## Amuc_1098 – Type II and III secretion system protein in Akkermansia muciniphila

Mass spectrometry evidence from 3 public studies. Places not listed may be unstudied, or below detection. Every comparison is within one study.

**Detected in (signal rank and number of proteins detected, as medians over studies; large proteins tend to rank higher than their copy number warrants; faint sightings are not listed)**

• cultured cells	no. 44 of 1100 (2 studies, 36 to 51)
• feces (Mus musculus with Bacteroides caecimuris with Akkermansia muciniphila)	no. 490 of 3900 (1 study)

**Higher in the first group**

• added Akkermansia muciniphila vs Bacteroides caecimuris alone, in control mice, in feces of gnotobiotic mice colonized with Bacteroides caecimuris: quantified only in wild type, +Akkermansia (n=6)
• added Akkermansia muciniphila vs Bacteroides caecimuris alone, in Hsp60-deleted mice, in feces of gnotobiotic mice colonized with Bacteroides caecimuris: quantified only in Hsp60 deletion, +Akkermansia (n=6)